# Neurospora crassa NCU03065 Mitotic control protein dis3 [Q7SCS6]

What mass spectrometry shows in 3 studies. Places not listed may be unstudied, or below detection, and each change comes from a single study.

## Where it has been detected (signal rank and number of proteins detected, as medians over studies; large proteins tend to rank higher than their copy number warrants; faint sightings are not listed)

conidia  no. 600 of 3600 (1 study)
mycelium  no. 1100 of 3600 (1 study)
cultured cells  no. 1200 of 3200 (2 studies, 750 to 1600)